**Cadm2 (Cell adhesion molecule 2), Mus musculus**

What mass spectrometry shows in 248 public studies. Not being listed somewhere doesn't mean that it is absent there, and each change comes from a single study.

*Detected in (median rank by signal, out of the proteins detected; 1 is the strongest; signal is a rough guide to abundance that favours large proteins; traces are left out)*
frontal cortex | #310 of 4200 (3 studies, 210 to 360)
retina | #280 of 3000 (16 studies, middle half 230 to 410)
rod photoreceptors | #160 of 1100 (1 study)
striatum | #350 of 4700 (11 studies, middle half 270 to 630)
neural retina | #440 of 6200 (2 studies, 340 to 540)
prefrontal cortex | #440 of 5600 (4 studies, 150 to 1000)
corpus callosum | #440 of 5100 (2 studies, 210 to 670)
motor cortex | #280 of 2100 (1 study)
cerebral cortex | #430 of 4500 (15 studies, middle half 360 to 760)
cultured hippocampal neurons | #460 of 4400 (1 study)
brain | #460 of 4400 (45 studies, middle half 350 to 640)
mixed forebrain culture | #400 of 3300 (1 study)
hippocampus | #450 of 4100 (47 studies, middle half 320 to 640)
cortex | #420 of 3400 (4 studies, 190 to 570)
olfactory bulb | #470 of 3600 (3 studies, 390 to 700)
hypothalamus | #560 of 5000 (8 studies, middle half 450 to 670)
hippocampal graft (Homo sapiens with Mus musculus) | #700 of 7600 (1 study)
medial prefrontal cortex | #410 of 2400 (1 study)
cone photoreceptors | #290 of 1100 (1 study)
nucleus accumbens | #370 of 1700 (4 studies, 290 to 460)
caudate putamen | #350 of 1500 (1 study)
dentate gyrus | #570 of 3800 (2 studies, 200 to 950)
thalamus | #710 of 5200 (2 studies, 440 to 980)
brainstem | #770 of 5000 (2 studies, 660 to 890)
cortico-hippocampal neurons | #730 of 3800 (1 study)
cerebrospinal fluid | #470 of 1500 (6 studies, 350 to 640)
primary neurons | #1200 of 9200 (1 study)
spinal cord stem cell cultures | #920 of 4900 (1 study)
medial forebrain bundle | #510 of 1500 (1 study)
ventral tegmental area | #760 of 3200 (1 study)
ventral mesencephalon | #610 of 1500 (1 study)
hippocampal neurons | #1400 of 7300 (2 studies, 1300 to 1500)
astrocytes | #1500 of 6800 (2 studies, 450 to 2500)
circle of Willis | #1100 of 4000 (1 study)
spinal cord | #1100 of 3400 (4 studies, 740 to 1700)
cerebellum | #1200 of 3600 (11 studies, middle half 730 to 1300)
dentate gyrus granule cell layer | #1300 of 3700 (1 study)
suprachiasmatic nucleus | #860 of 1500 (1 study)
cortical neurons | #1600 of 4800 (8 studies, middle half 920 to 2500)
hippocampal CA pyramidal cell layer | #1400 of 3800 (1 study)
forebrain | #1700 of 4700 (2 studies, 360 to 3000)
midbrain | #2000 of 5100 (1 study)
sciatic nerve | #2200 of 6400 (5 studies, 1900 to 3200)
cortical cultures (Mus musculus with Human alphaherpesvirus 1) | #1900 of 4100 (1 study)
cortical cultures | #2000 of 4200 (1 study)
cortical neurons (Mus musculus with West Nile virus) | #2200 of 4800 (1 study)
embryonic cerebral cortex | #2800 of 6200 (2 studies, 2600 to 2900)
Purkinje cells | #1800 of 2600 (1 study)
brain endothelial cells | #2400 of 4300 (1 study)
neural stem cells | #2700 of 4000 (1 study)
lung tumor | #3000 of 4400 (1 study)
heart | #3200 of 4800 (1 study)
spinal cord neural stem cells | #3300 of 5400 (1 study)
dorsal root ganglion | #4200 of 7900 (3 studies, 2100 to 5100)
cortical astrocytes | #3900 of 6500 (1 study)

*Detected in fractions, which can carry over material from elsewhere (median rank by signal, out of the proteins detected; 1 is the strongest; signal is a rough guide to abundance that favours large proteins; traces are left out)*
hippocampus, P2 membrane fraction | #120 of 2900 (1 study)
retina outer nuclear layer, outer nuclear layer | #130 of 3200 (1 study)
retina, membranes | #120 of 2600 (2 studies, 60 to 180)
cerebral cortex, synaptosomes | #290 of 6400 (2 studies, 270 to 300)
forebrain, integral membranes | #170 of 1900 (1 study)
prefrontal cortex, synaptic membranes | #220 of 3100 (1 study)
brain and spinal cord, myelin | #300 of 4400 (1 study)
hippocampus, plaque penumbra 2 | #94 of 440 (1 study)
cortical neurons, axons | #160 of 1100 (1 study)
brain, extracellular vesicles | #190 of 1700 (4 studies, 160 to 300)
striatum synaptosomes, synaptosomes | #240 of 2500 (1 study)
inferior colliculus, synaptosome-enriched P2 fraction | #340 of 4700 (1 study)
hippocampus, synaptosomes | #310 of 3900 (6 studies, 110 to 390)
brain, membranes | #320 of 3900 (3 studies, 300 to 420)
striatum, synaptosomes | #340 of 4300 (2 studies, 45 to 640)
striatum, synaptic membranes | #280 of 2700 (2 studies, 250 to 300)
cerebral cortex, synaptoneurosomes | #400 of 5500 (2 studies, 250 to 560)
hippocampus, FACS-sorted mossy fiber synaptosomes | #280 of 2400 (1 study)
hippocampus, synaptic membranes | #310 of 2900 (1 study)
cortical neuron neurites, neurites | #400 of 4500 (1 study)
brain, myelin | #240 of 1600 (1 study)
brain, synaptosomes | #310 of 1800 (1 study)
cerebral cortex, cytosol | #660 of 8200 (1 study)
synaptosomes | #360 of 2300 (2 studies, 270 to 450)
brain, synaptoneurosomes | #510 of 4300 (1 study)
retina photoreceptor segments, photoreceptor segments | #460 of 3000 (1 study)
cerebral cortex, synaptic membranes | #280 of 1100 (1 study)
hippocampus, autophagic vesicles | #370 of 1800 (1 study)
brain, mitochondria | #450 of 2400 (3 studies, 450 to 530)
brain, synaptic vesicles | #530 of 3100 (1 study)
cerebellum, synaptic membranes | #540 of 3000 (1 study)
cortical neuron soma, soma | #800 of 5800 (1 study)
hippocampus, cytosol | #940 of 7800 (1 study)
frontal cortex, synaptosomes | #820 of 3100 (1 study)
brain microvessels, microvascular fragments | #2700 of 9100 (1 study)

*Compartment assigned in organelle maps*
plasma membrane | cortical neurons

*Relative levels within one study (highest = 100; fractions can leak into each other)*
heart 100, lung 79, telencephalon 58, skeletal muscle 46, down to spleen 28
brain 100, liver 14, kidney 11
cerebral cortex 100, hippocampus 90, cerebellum 44
brain 100, liver 7, kidney 7
brain 100, subcutaneous white adipose tissue 2
dorsal spinal cord 100, sciatic nerve 36, dorsal root ganglion 11
frontal cortex 100, hippocampus 77, olfactory bulb 64, striatum 61, down to cerebellum 21

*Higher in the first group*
trametinib plus nintedanib (7 days) vs untreated — secreted proteins in concentrated culture supernatant of mouse 9091 pancreatic cancer cells — 2.3x (n=3)
4 weeks vs 1 week of age — brain of C57BL/6J mice — 2.1x (n=9)
P0 vs E17 — neocortex lysate of CD-1 mice — 2.8x (n=3)
14-week-old vs 4-week-old females — sciatic nerve of C57BL/6J mice — 1.5x (n=3)

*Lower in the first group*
germline Ucp1 knockout vs wild type — brown adipose tissue of adult mice — 1.6x (n=8)
rd10 retinal degeneration vs wild type, both dark-reared — retina of dark-reared C57BL/6J mice at about postnatal day 37 — 1.6x (n=4)
rd10 retinal degeneration vs wild type — retinas of young adult C57BL/6J mice raised in the dark until P28 then in cyclic light — 2.2x (n=6)
spared nerve injury vs sham surgery, 14 days after — sciatic nerve of 4-week-old male mice — 1.6x (n=6)

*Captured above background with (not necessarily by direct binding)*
photosensitizer compound 2 vs control compound — cerebellum homogenates of 5-week-old mice — 4.7x (n=3)
anti-IgLON5 antibody-induced IgLON5 cluster proximity labeling vs control IgG labeling — primary hippocampal neurons from wild-type neonatal mice cultured to DIV12, biotinylated by antibody-guided proximity labeling — 6.5x (n=4)
APEX2 labeling vs APEX2-negative control — streptavidin pull-downs from medial forebrain bundle of adult mice with APEX2 expressed in dopaminergic neurons — 9x (n=4)
APEX2 labeling vs APEX2-negative control — streptavidin pull-downs from striatum of adult mice with APEX2 expressed in dopaminergic neurons — 25x (n=4)
Anxa1-Cre APEX2 pull-down vs Cre-negative control, Lrrk2 G2019S vehicle — streptavidin pull-downs of APEX2-biotinylated proteins from the substantia nigra pars compacta of adult mice with Anxa1-Cre-targeted dopamine neurons — 8.6x (n=3)
APEX2 labeling vs APEX2-negative control — streptavidin pull-downs from ventral midbrain of adult mice with APEX2 expressed in dopaminergic neurons — 17x (n=4)

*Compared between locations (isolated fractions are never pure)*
brain capillary fraction vs whole brain lysate — Mus musculus — 12x lower (n=4)
isolated brain endothelial cells vs full brain tissue — Mus musculus — 310x lower (n=4)
cerebellum vs hippocampus, males — Mus musculus synaptic membranes — 1.7x lower (n=4)
cerebellum vs frontal cortex — Mus musculus — 4.5x lower (n=8)
dorsal spinal cord vs dorsal root ganglia — Mus musculus — 9.6x higher (n=6)
kidney vs brain — Mus musculus — 9.1x lower (n=2)
kidney vs brain — Mus musculus — 15x lower (n=2)
liver vs brain — Mus musculus — 7.1x lower (n=2)
liver vs brain — Mus musculus — 14x lower (n=2)
outer nuclear layer vs photoreceptor segments, in control mice — Mus musculus — 3.9x higher (n=6)